## TUBA1B Tubulin alpha chain in Felis catus

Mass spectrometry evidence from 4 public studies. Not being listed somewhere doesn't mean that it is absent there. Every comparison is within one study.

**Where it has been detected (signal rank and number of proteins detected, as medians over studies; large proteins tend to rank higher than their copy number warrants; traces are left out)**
- brain — rank 2 of 1300 (1 study)
- renal medulla — rank 64 of 2400 (1 study)
- renal cortex — rank 130 of 2600 (1 study)
- heart — rank 160 of 530 (1 study)

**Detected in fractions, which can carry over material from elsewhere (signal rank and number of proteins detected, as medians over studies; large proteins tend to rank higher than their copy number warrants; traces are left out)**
- kidney, amyloid fibril extract — rank 59 of 390 (1 study)